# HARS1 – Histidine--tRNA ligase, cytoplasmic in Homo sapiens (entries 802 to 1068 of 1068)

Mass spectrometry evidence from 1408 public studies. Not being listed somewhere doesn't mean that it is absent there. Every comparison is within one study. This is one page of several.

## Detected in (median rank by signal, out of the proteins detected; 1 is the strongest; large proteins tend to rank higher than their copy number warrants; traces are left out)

- adipose tissue mast cells; no. 1600 of 3000 (1 study)
- temporal lobe; no. 1800 of 3800 (1 study)
- visceral adipose tissue; no. 1500 of 2500 (1 study)
- adrenal medulla; no. 1500 of 2400 (1 study)
- type 1 skeletal muscle fibers; no. 1300 of 1900 (1 study)
- NCI-H292 cells; no. 1300 of 2000 (1 study)
- myospheres; no. 1500 of 2500 (1 study)
- sputum; no. 1400 of 2200 (2 studies, 1200 to 1600)
- HBLAK cells; no. 1500 of 2400 (1 study)
- sonicate fluid; no. 1600 of 2700 (1 study)
- SW1710 cells; no. 1600 of 2500 (1 study)
- HSC-6 cells; no. 1800 of 3200 (1 study)
- metastatic tumor; no. 1400 of 2100 (1 study)
- interventricular septum; no. 2400 of 5400 (1 study)
- blastocyst; no. 2400 of 5800 (1 study)
- sperm; no. 2300 of 5000 (5 studies, 880 to 2800)
- aortic valve; no. 2000 of 3800 (1 study)
- glomerulus; no. 1800 of 2900 (2 studies, 1100 to 2400)
- monocytes (Homo sapiens with Zika virus); no. 1700 of 2800 (1 study)
- N/TERT-1 keratinocytes; no. 2700 of 6900 (1 study)
- right atrial appendage; no. 2100 of 3900 (1 study)
- SCC-25 cells; no. 1900 of 3300 (1 study)
- parietal cortex; no. 2100 of 3700 (1 study)
- bile duct; no. 2500 of 4600 (1 study)
- RH36 cells; no. 2400 of 4300 (1 study)
- heart left ventricle; no. 2100 of 3100 (3 studies, 1200 to 2600)
- HFF cells infected with parasites (Toxoplasma gondii with Homo sapiens); no. 2400 of 4000 (1 study)
- glioblastoma primary cells; no. 2200 of 3200 (1 study)
- intracellular in epithelial cells (Pseudomonas aeruginosa with Homo sapiens); no. 2800 of 4200 (1 study)
- D283 Med cells; no. 6300 of 9600 (1 study)

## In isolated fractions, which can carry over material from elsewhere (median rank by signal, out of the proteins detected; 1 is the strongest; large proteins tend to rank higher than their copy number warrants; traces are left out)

- MT-2 cells, culture medium (Homo sapiens with human T-lymphotropic virus 1); no. 91 of 830 (1 study)
- MIA PaCa-2 cells, soluble fraction; no. 140 of 2000 (1 study)
- fibroblasts, cytosol; no. 250 of 6100 (1 study)
- fibroblasts, cytosol (Homo sapiens with Murine respirovirus); no. 270 of 5900 (1 study)
- JEG-3 cells, extracellular vesicles; no. 160 of 1600 (1 study)
- LS1034 cells, culture medium; no. 310 of 5700 (1 study)
- KM12L4a cells, culture medium; no. 220 of 2700 (1 study)
- BEAS-2B cells, nucleus; no. 250 of 3600 (1 study)
- PC-3 cells, extracellular vesicles; no. 260 of 3600 (1 study)
- MDA-MB-231 cells, culture medium; no. 230 of 2700 (3 studies, 190 to 540)
- SW480 cells, culture medium; no. 280 of 3700 (2 studies, 260 to 290)
- HBEC34-KT cells, culture medium; no. 330 of 5000 (1 study)
- WI-26 fibroblasts, culture medium; no. 210 of 2000 (1 study)
- HEK293 cells, culture medium; no. 210 of 1900 (2 studies, 170 to 250)
- LoVo cells, culture medium; no. 240 of 2100 (1 study)
- BEAS-2B cells, cytoplasm; no. 330 of 3800 (1 study)
- HUVEC, culture medium; no. 290 of 3100 (1 study)
- lung cancer cell lines, culture medium; no. 340 of 4100 (1 study)
- angular gyrus, sarkosyl-insoluble fraction; no. 340 of 4000 (1 study)
- HEK293 cells, soluble fraction; no. 370 of 4300 (1 study)
- RKO cells, culture medium; no. 270 of 2200 (1 study)
- myotubes, culture medium; no. 290 of 2500 (1 study)
- MDA-MB-231 cells, cytosol; no. 390 of 4200 (1 study)
- pancreatic cancer cell lines, culture medium; no. 380 of 4100 (1 study)
- HEK293 cells, cytosol; no. 350 of 3500 (1 study)
- JEG-3 cells, extracellular vesicles (Homo sapiens with Zika virus); no. 240 of 1600 (1 study)
- glioblastoma cells, culture medium; no. 300 of 2300 (2 studies, 280 to 330)
- H1703 cells, culture medium; no. 210 of 1100 (1 study)
- H1975 cells, culture medium; no. 220 of 1200 (1 study)
- brain microvascular endothelial cells, culture medium; no. 270 of 1700 (1 study)
- HNSCC cell lines, culture medium; no. 360 of 3000 (1 study)
- LN-308 cells, culture medium; no. 210 of 1100 (1 study)
- cancer-associated fibroblasts, culture medium; no. 440 of 4100 (1 study)
- colorectal cancer cell lines, culture medium; no. 440 of 4100 (1 study)
- fibroblasts, organelles; no. 570 of 6700 (1 study)
- K562 cells, NP-40-soluble fraction; no. 520 of 5400 (1 study)
- PANC-1 cells, culture medium; no. 390 of 2800 (1 study)
- MEG-01 cells, secretome; no. 370 of 2300 (1 study)
- MDA-MB-231 cells, sheddome supernatant; no. 350 of 2100 (1 study)
- HCT116 cells, culture medium; no. 380 of 2400 (2 studies, 290 to 470)
- dental pulp stem cells, culture medium; no. 370 of 2300 (1 study)
- pancreatic ductal adenocarcinoma cells, secretome; no. 430 of 3100 (1 study)
- fibroblasts, organelles (Homo sapiens with Murine respirovirus); no. 640 of 6700 (1 study)
- HEK293F cells, cytosol; no. 420 of 2900 (1 study)
- fibroblasts, culture medium; no. 330 of 1700 (1 study)
- LNCaP cells, extracellular vesicles; no. 500 of 3800 (1 study)
- H522 cells, culture medium; no. 290 of 1300 (1 study)
- MIA PaCa-2 cells, membranes; no. 390 of 2300 (1 study)
- pancreatic stellate cells, culture medium; no. 390 of 2100 (1 study)
- SW1573 cells, culture medium; no. 270 of 970 (1 study)
- brain microvascular endothelial cells, extracellular vesicles; no. 340 of 1500 (1 study)
- MIA PaCa-2 cells, culture medium; no. 450 of 2600 (2 studies, 370 to 530)
- HaCaT cells, culture medium; no. 300 of 1100 (1 study)
- HT-29 cells, culture medium; no. 420 of 2200 (1 study)
- COLO 205 cells, culture medium; no. 430 of 2200 (1 study)
- 3D bone model, culture medium; no. 440 of 2300 (1 study)
- mesenchymal stromal cells, extracellular vesicles; no. 440 of 2200 (1 study)
- iPSC-derived astrocytes, culture medium; no. 530 of 3100 (1 study)
- umbilical vein endothelial cells, mitochondria (Homo sapiens with Acinetobacter baumannii); no. 480 of 2600 (1 study)
- cancer-associated myofibroblasts, culture medium; no. 300 of 1000 (1 study)
- A431 cells, culture medium; no. 320 of 1100 (1 study)
- stem cells from human exfoliated deciduous teeth, culture medium; no. 460 of 2100 (1 study)
- HEK293F cells, sucrose cushion pellet; no. 450 of 2000 (1 study)
- keratinocytes, culture medium; no. 410 of 1600 (1 study)
- MDA-MB-468 cells, culture medium; no. 500 of 2400 (1 study)
- bronchoalveolar lavage fluid, depleted of abundant proteins; no. 420 of 1700 (1 study)
- HCT116 cells, cytoplasm; no. 560 of 3000 (2 studies, 310 to 810)
- HEK293F cells, cytoplasm; no. 780 of 5700 (1 study)
- Huh7 cells, cytoplasm; no. 800 of 5700 (1 study)
- engineered vascular tissue, soluble extract; no. 950 of 8100 (1 study)
- A549 cells, early endosomes (Homo sapiens with Influenza A virus); no. 910 of 7400 (1 study)
- iPSC-derived cardiac fibroblast matrix, decellularized extracellular matrix; no. 810 of 5700 (1 study)
- Jurkat cells, extracellular vesicles; no. 720 of 4600 (1 study)
- LoVo cells, extracellular vesicles; no. 480 of 2000 (1 study)
- SW480 cells, extracellular vesicles; no. 490 of 2000 (1 study)
- Caco-2 cells, culture medium; no. 510 of 2200 (1 study)
- cerebral cortex, synaptoneurosomes; no. 840 of 5400 (1 study)
- BLaER1 cells, chromatin; no. 800 of 4800 (1 study)
- pancreatic cancer cell lines, cell surface; no. 710 of 3600 (1 study)
- iPSC-derived astrocytes, extracellular vesicles; no. 720 of 3600 (1 study)
- MOLM-14 cells, extracellular vesicles; no. 640 of 2800 (1 study)
- MCF-7 cells, extracellular vesicles; no. 580 of 2300 (2 studies, 370 to 790)
- K562 cells, lysosomal insoluble fraction; no. 730 of 3600 (1 study)
- neuroblastoma xenograft, plasma membrane; no. 820 of 4400 (1 study)
- bone marrow mesenchymal stromal cells, culture medium; no. 550 of 1900 (1 study)
- iPSC-derived astrocytes, extracellular vesicles (Homo sapiens with JC polyomavirus); no. 760 of 3600 (1 study)
- spinal cord, synaptoneurosomes; no. 940 of 5500 (1 study)
- MDA-MB-231 cells, nucleus; no. 860 of 4600 (1 study)
- U937 cells, culture medium; no. 590 of 2100 (1 study)
- HEK293T cells, microsomes; no. 1000 of 6400 (1 study)
- HT-29 cells, extracellular vesicles; no. 640 of 2300 (1 study)
- A549 cells, late endosomes (Homo sapiens with Influenza A virus); no. 1200 of 7200 (1 study)
- metastatic melanoma tissue, extracellular vesicles; no. 1100 of 6000 (1 study)
- liver, RIPA-soluble fraction; no. 660 of 2200 (1 study)
- trophectoderm stem cells, extracellular vesicles; no. 670 of 2300 (1 study)
- white matter, extracellular vesicles; no. 850 of 3500 (1 study)
- nasal epithelial cells, mucus; no. 900 of 4000 (1 study)
- bronchial epithelial cells, mucus; no. 920 of 4000 (1 study)
- NBL-S cells, plasma membrane; no. 1100 of 4800 (1 study)
- naive pluripotent stem cells, chromatin; no. 1200 of 5600 (1 study)
- foreskin fibroblasts, cytoplasm; no. 1200 of 5900 (1 study)
- colorectal cancer organoids, culture medium; no. 960 of 3700 (1 study)
- LAPC-4 cells, extracellular vesicles; no. 1200 of 5600 (1 study)
- HEK293 cells, nucleoplasm; no. 1000 of 4000 (1 study)
- vascular smooth muscle cells, extracellular vesicles; no. 1000 of 3900 (1 study)
- HCT116 cells, nucleus; no. 1000 of 3500 (1 study)
- plasma cells, cell surface; no. 1000 of 3500 (1 study)
- HEK293F cells, microsomes; no. 1000 of 3500 (1 study)
- NGP cells, plasma membrane; no. 1300 of 5500 (1 study)
- PC-3 cells, membranes; no. 1300 of 4600 (1 study)
- brain white matter, myelin; no. 1300 of 4600 (1 study)
- fibroblasts, nucleus; no. 1600 of 6600 (1 study)
- glioblastoma cells, mitochondria-associated membranes; no. 1700 of 7500 (1 study)
- fibroblasts, nucleus (Homo sapiens with Murine respirovirus); no. 1800 of 6600 (1 study)
- engineered vascular tissue, ECM-enriched extract (guanidine); no. 2200 of 7800 (1 study)

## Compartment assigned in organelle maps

- cytosol; U2OS cells, Flp-In 293 cells, HFFF2 cells, HEK293 cells, SGBS adipocytes, SGBS preadipocytes, THP-1 cells, iPSC-CMs, CFBE41o- cells
- cytoplasm; MRC-5 cells, fibroblasts, liver, HCT116 cells

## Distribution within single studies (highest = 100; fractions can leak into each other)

- SK-BR-3 cells 100, BT-549 cells 89, MCF7 cells 73, LCC2 cells 68, down to HCC70 cells 46
- MDA-MB-157 cells 100, T47D cells 78, HCC38 cells 58, SUM149PT cells 55, down to HCC1143 cells 44
- RKO cells 100, HT-29 cells 70, induced pluripotent stem cells 49
- SD-1 cells 100, SIG-M5 cells 92, PLB-985 cells 86, ME-1 cells 78, down to KG-1 cells 29
- A375 cells 100, SK-MEL-1 cells 85, SH-4 cells 80, SK-MEL-3 cells 80, down to G-361 cells 44
- COR-L24 cells 100, TT cells 93, SU.86.86 cells 64, KYSE-270 cells 47
- Hs 766T cells 100, AsPC-1 cells 72, MIA PaCa-2 cells 63, PL45 cells 46
- fractions of trophectoderm stem cells: whole 100, extracellular vesicles 78, nanovesicles 9
- HLE cells 100, SNU-182 cells 96, PH5CH hepatocytes 91, SNU-387 cells 77, down to Huh7 cells 39
- SK-MEL-2 cells 100, SK-MEL-147 cells 66, NCI-H2030 cells 57, NCI-H1975 cells 55, down to A431 cells 34
- SW1990 cells 100, PANC-1 cells 83, HPAC cells 72, MIA PaCa-2 cells 67, down to AsPC-1 cells 46
- PH5CM-LTb1 cells 100, PH5CH-LTm cells 91, HLE cells 77, SNU-182 cells 74, down to Huh7 cells 30
- bone marrow reticulocytes 100, reticulocytes 49, red blood cells 14
- fractions of HEK293T cells: whole 100, microsomes 66, REEP5-positive ER membrane vesicles 57
- fractions of MDA-MB-231 cells: large extracellular vesicles 100, motile vesicles 88, blebbisomes 84, small extracellular vesicles 20

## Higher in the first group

- PeS-9 (4 µM, 48 h) vs DMSO vehicle, in human 22Rv1 prostate cancer cells: 1.8× (n=3)
- EBV infection (14 days) vs uninfected, in primary B cells isolated from human peripheral blood and cultured: 1.3× (n=3)
- ERRα shRNA knockdown vs control shRNA, in human Caki-1 clear cell renal carcinoma cells: 1.6× (n=3)
- SARS-CoV-2 infection (24 h) vs mock, in human Calu-3 cells: 1.9× (n=3)
- day 43 vs day 0 of differentiation, in human cerebral organoids derived from stem cells: 1.4× (n=4)
- day 70 vs day 0 of differentiation, in human cerebral organoids derived from stem cells: 1.5× (n=4)
- day 120 vs day 0 of differentiation, in human cerebral organoids derived from stem cells: 1.4× (n=4)
- gefitinib-resistant HCC827/GR vs parental HCC827, in human HCC827 lung adenocarcinoma cells: 1.6× (n=3)
- MVO26630 (AEP inhibitor, 24 h) vs untreated, in human HEK293 cells: 1.7× (n=3)
- MG132 vs DMSO in cysteine-free medium, in human HEK293T cells: 1.8× (n=4)
- day 2 vs day 0 of neuronal differentiation, in H9 human embryonic stem cells differentiating into induced neurons by NGN2 induction: 1.5× (n=2)
- day 4 vs day 0 of neuronal differentiation, in H9 human embryonic stem cells differentiating into induced neurons by NGN2 induction: 1.5× (n=2)
- day 6 vs day 0 of neuronal differentiation, in H9 human embryonic stem cells differentiating into induced neurons by NGN2 induction: 1.5× (n=2)
- day 8 vs day 0 of neuronal differentiation, in H9 human embryonic stem cells differentiating into induced neurons by NGN2 induction: 1.9× (n=2); this study has 2 more such comparisons
- 9 days of differentiation vs undifferentiated iPSCs, in human iPSC-derived NGN2-induced glial-free excitatory neurons (igNeurons) differentiated from iPSCs: 1.6× (n=3)
- day 60 vs day 5 of maturation, cTnC D65A mutant, in human iPSC-derived cardiomyocytes: 1.7× (n=3)
- iPSC-derived endothelial cells (day 21) vs undifferentiated iPSCs, in human iPSC-derived endothelial cells vs human induced pluripotent stem cells: 2.5× (n=3)
- day 17 of differentiation vs day 0, in human induced pluripotent stem cells differentiated into keratinocytes in culture: 1.6× (n=5)
- day 10 of neuronal differentiation vs undifferentiated iPSCs, in human KOLF2.1J iPSCs differentiated into neurons in culture: 1.6× (n=5)
- day 3 vs day 0 of doxycycline-induced NGN3 differentiation, in human NGN3-inducible iPSC-derived neurons (NGN3m line) differentiated in culture: 2.1× (n=3)
- day 5 vs day 0 of doxycycline-induced NGN3 differentiation, in human NGN3-inducible iPSC-derived neurons (NGN3m line) differentiated in culture: 1.7× (n=3)
- chronic BRAF-inhibitor resistant vs parental, both DMSO-treated, in human K029A melanoma cells: 1.7× (n=3)
- ATP6V1E1 knockdown vs non-targeting control, in lysosomes isolated by Lyso-IP from human K562 CRISPRi cells (total lysosomal extract): 1.5× (n=3)
- chromophobe renal cell carcinoma tumour vs adjacent healthy kidney tissue, in adjacent non-tumour kidney tissue from patients with chromophobe renal cell carcinoma: 1.8× (n=10)
- lymphocyte-rich hepatocellular carcinoma vs adjacent normal tissue, in formalin-fixed paraffin-embedded liver tissue from patients with hepatocellular carcinoma: 1.7× (n=13)
- palbociclib (7 days) vs DMSO, in serum-free culture medium of human MDA-MB-231 breast cancer cells: 1.4× (n=3)
- 100 nM crenolanib vs DMSO control, in extracellular vesicles secreted by human MOLM-14 acute myeloid leukemia cells: 1.3× (n=3)
- 10 nM crenolanib plus 50 nM HPI-1 vs DMSO control, in extracellular vesicles secreted by human MOLM-14 acute myeloid leukemia cells: 1.4× (n=3)
- interferon gamma (M1 polarisation) vs M-CSF-only control, in surface proteins of human monocyte-derived macrophages differentiated in culture from CD14+ blood monocytes: 2× (n=2)
- 12 h after enzymatic dissociation vs undissociated monolayer, in human induced pluripotent stem cell-derived retinal pigment epithelium monolayers: 1.4× (n=3)
- 48 h after enzymatic dissociation vs undissociated monolayer, in human induced pluripotent stem cell-derived retinal pigment epithelium monolayers: 1.6× (n=3)
- palbociclib alone (enlarged) vs palbociclib plus Torin1 for 6 days, in human RPE1 cells arrested in G1 with palbociclib: 1.4× (n=3)
- U266 EVs vs MM.1s EVs, in extracellular vesicles from human U266 multiple myeloma cells vs extracellular vesicles from human MM.1s multiple myeloma cells: 4.9× (n=3)

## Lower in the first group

- dBET6-resistant vs parental, in human A1847 ovarian cancer cells: 1.6× (n=4)
- thalidomide-degrader-resistant vs parental, in human A1847 ovarian cancer cells: 1.6× (n=4)
- Alzheimer's disease vs age-matched controls, in angular gyrus of human brain, sarkosyl-insoluble fraction: 1.6× (n=44)
- HIV-1 and SARS-CoV-2 co-infection vs mock, in primary human brain astrocytes cultured from healthy cortical tissue: 1.5× (n=3)
- adipogenic differentiation (14 days) vs undifferentiated, in human bone marrow-derived mesenchymal stromal cells expanded in culture: 1.8× (n=5)
- 30 days of differentiation vs undifferentiated stem cells, in human neocortex-derived neuroepithelial stem cell cultures: 1.9× (n=3)
- 60 days of differentiation vs undifferentiated stem cells, in human neocortex-derived neuroepithelial stem cell cultures: 3× (n=3)
- 90 days of differentiation vs undifferentiated stem cells, in human neocortex-derived neuroepithelial stem cell cultures: 2.2× (n=3)
- 120 days of differentiation vs undifferentiated stem cells, in human neocortex-derived neuroepithelial stem cell cultures: 3.7× (n=2)
- V8 protease (24 h) vs vehicle control, in culture medium of human HaCaT keratinocytes: quantified only in vehicle control (n=5)
- cPDS vs untreated, in human HEK293T cells: 1.5× (n=5)
- high-dose deoxynivalenol vs DMSO vehicle, in differentiated human HepaRG hepatocyte-like cells: 1.5× (n=4)
- day 20 of HC3X differentiation vs day 0 undifferentiated, in human induced pluripotent stem cells undergoing hepatogenic differentiation: 1.7× (n=4)
- MG132 (from 2 h after infection) vs no MG132, in vaccinia virus infection at 12 h, in human HFFF-TERT fibroblasts: 1.3× (n=3)
- day 7 of differentiation vs day 0 iPSCs, in human Ff-I01 iPSCs differentiated into hepatocyte-like cells in 2D culture: 2.7× (n=3)
- day 9 of differentiation vs day 0 iPSCs, in human Ff-I01 iPSCs differentiated into hepatocyte-like cells in 2D culture: 1.9× (n=3)
- day 11 of differentiation vs day 0 iPSCs, in human Ff-I01 iPSCs differentiated into hepatocyte-like cells in 2D culture: 2× (n=3)
- day 13 of differentiation vs day 0 iPSCs, in human Ff-I01 iPSCs differentiated into hepatocyte-like cells in 2D culture: 2.1× (n=3); this study has 2 more such comparisons
- co-culture with neural progenitor cells vs spheroids alone, in human MCF-7 breast cancer cells FACS-sorted from 3D spheroids: 1.3× (n=4)
- ALKAL2 with lorlatinib vs ALKAL2 alone, 24 h, in human NB1 neuroblastoma cells: 1.3× (n=2)
- HPV8-E7 wild type vs empty vector, in culture supernatant of human N/TERT keratinocytes grown on fibronectin: 2× (n=6)
- pancreatic ductal adenocarcinoma vs normal, in formalin-fixed paraffin-embedded pancreas tissue from people: 1.5× (n=9)
- 5 uM brequinar (24 h) vs DMSO, in human PaTu-8902 pancreatic cancer cells: 1.6× (n=3)
- 500 nM brequinar (7 days) vs DMSO, in human PaTu-8902 pancreatic cancer cells: 1.5× (n=3)
- 5 uM brequinar (7 days) vs DMSO, in human PaTu-8902 pancreatic cancer cells: 1.5× (n=3)
- PC3 prostate cancer cells vs benign RWPE-1 cells, both in MEM, in human PC3 prostate cancer cells vs human RWPE-1 benign prostate epithelial cells: 1.6× (n=3)
- erythrocytes vs circulating reticulocytes, in human erythrocytes isolated from peripheral blood vs human circulating reticulocytes isolated from peripheral blood: 3.3× (n=4)
- day 8 vs day 0 of neuronal induction, 2D culture, in human ReNcell neural stem cells differentiated into neurons: 1.4× (n=2)
- day 18 vs day 0 of neuronal induction, 2D culture, in human ReNcell neural stem cells differentiated into neurons: 1.3× (n=2)
- day 8 vs day 0 of neuronal induction, 3D culture, in human ReNcell neural stem cells differentiated into neurons: 1.6× (n=2)
- day 18 vs day 0 of neuronal induction, 3D culture, in human ReNcell neural stem cells differentiated into neurons: 2.3× (n=2)
- retinoic acid in 10% FBS for 6 days vs undifferentiated, in human SH-SY5Y neuroblastoma cells: 1.5× (n=3)
- TNF plus Smac mimetic plus IDN-6556 (7 h) vs untreated, in culture supernatant of human U937 cells: 1.7× (n=4)

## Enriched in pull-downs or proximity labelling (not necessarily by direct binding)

- nanoparticle set A enrichment vs no nanoparticles, in human cerebrospinal fluid peptides in the flow-through of mixed-mode anion exchange glycopeptide enrichment: quantified only in Nanoparticle A (n=2)
- Ap3A photoaffinity probe vs control compound con-1, in streptavidin pull-downs from human HEK293T cell lysate: quantified only in Ap3A probe (n=3)
- WEL028 (1 µM, 48 h) probe pull-down vs DMSO vehicle, FES S700C knock-in, in WEL028 probe streptavidin pull-downs from human HL-60 cells differentiated towards macrophages with PMA (16 nM, 48 h): quantified only in S700C WEL028 (n=3)
- MSLN immunoprecipitation in wild-type vs MSLN knockout cells, in anti-mesothelin immunoprecipitates from human NOMO-1 acute myeloid leukemia cells: 2.7× (n=5)
- APEX2-CCNF biotinylation with biotin-phenol vs without biotin-phenol, in streptavidin pull-downs from human SH-SY5Y cells stably expressing myc-APEX2-CCNF: 4.8× (n=3)
- OB-b3 probe vs parent compound OB-b alone, in streptavidin-type (NeutrAvidin) enrichment of probe-labelled proteins from human SJSA-1 cells: quantified only in probe (n=4)

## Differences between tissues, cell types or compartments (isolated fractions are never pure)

- nucleus vs cytosol, resting cells, in Homo sapiens CD4+ T cells: 5.4× lower (n=3)
- membrane/organelle fraction vs cytosol, resting cells, in Homo sapiens CD4+ T cells: 3.7× lower (n=3)
- CD8+ T cells vs B cells, in Homo sapiens: 1.5× higher (n=4)
- isolated cerebral vessels vs bulk cortical tissue, in cortical brain tissue of healthy adult humans: 2.1× lower (n=4)
- nucleus vs cytoplasm in mock-infected cells, in Homo sapiens cultured cells: 7.5× lower (n=4)
- exomeres vs extracellular vesicle pellet, 2D culture, in conditioned medium of human DiFi colorectal cancer cells: quantified only in Exomere 2D (n=3)
- supermeres vs extracellular vesicle pellet, 2D culture, in conditioned medium of human DiFi colorectal cancer cells: quantified only in Supermere 2D (n=3)
- supermeres vs extracellular vesicle pellet, 3D culture, in conditioned medium of human DiFi colorectal cancer cells: 11× higher (n=3)
- embryonic stem cells vs foreskin fibroblasts, in Homo sapiens: 1.6× lower (n=3)
- fibroblasts vs iPSCs, in Homo sapiens: 1.7× higher (n=3)
- foreskin fibroblasts vs H9 embryonic stem cells, in Homo sapiens: 1.6× higher (n=3)
- foreskin fibroblasts vs HS980 embryonic stem cells, in Homo sapiens: 1.6× higher (n=3)
- nuclear fraction vs cytoplasmic fraction, in Homo sapiens HEK293F cells: 11× lower (n=4)
- microsomes vs cell lysate, in human HEK293T cells expressing cleavable epitope-tagged REEP5: 1.6× lower (n=3)
- microsomes vs cell lysate, in human HEK293T cells expressing cleavable epitope-tagged SEC61b: 1.7× lower (n=3)
- HepG2 cells vs PH5CH hepatocytes, in Homo sapiens: 1.6× lower (n=3)
- HT-29 cells vs iPSCs, in Homo sapiens: 1.4× higher (n=3)
- liver sinusoidal endothelial cells vs hepatocytes, in Homo sapiens: 2.6× higher (n=3)
- MoVes vs small EVs, in extracellular vesicles from human MDA-MB-231 breast cancer cells: 4.5× higher (n=3)
- monocytes vs CD8+ T cells, in Homo sapiens: 1.6× lower (n=4)
- extracellular vesicle fraction vs soluble factor fraction, in serum-free conditioned medium of human MRC5 lung fibroblasts: 5.2× lower (n=5)
- nucleus vs cytosol, in human neural stem cells: 1.7× lower (n=4)
- islets vs exocrine tissue, non-pregnant, in Homo sapiens: 1.8× lower (n=6)
- PC3 vs 22RV1 cells, both vehicle controls in full medium, in Homo sapiens: 1.7× higher (n=2)
- RKO cells vs iPSCs, in Homo sapiens: 2× higher (n=3)
- extruded nanovesicles vs whole cell lysate, in Homo sapiens trophectoderm stem cells: 9.7× lower (n=5)

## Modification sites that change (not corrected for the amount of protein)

- K443 acetylation (P12081): HDAC3 knockout with catalytically inactive HDAC3 vs wild type, in human HAP1 cells: 1.4× lower (n=3)
- K477 acetylation (P12081): HDAC3 knockout with catalytically inactive HDAC3 vs wild type, in human HAP1 cells: 1.4× lower (n=3)
- S27 phosphorylation (P12081): 30 min anti-IgM stimulation vs unstimulated, both with DMSO solvent, in human BL-2 Burkitt lymphoma cells: 1.7× higher (n=2)
- S27 phosphorylation (P12081): 10% serum (10 min) vs untreated, in human cardiac myocytes (HCM) in culture: 25× higher (n=4)
- S27 phosphorylation (P12081): 10% serum (10 min) vs untreated, in human HaCaT cells: 3.8× higher (n=4)
- S27 phosphorylation (P12081): 10% serum (10 min) vs untreated, in human MIA PaCa-2 cells: 1.9× higher (n=4)
- S27 phosphorylation (P12081): additional 10% serum (10 min) vs untreated, in human SU-DHL-4 cells: 2.1× higher (n=4)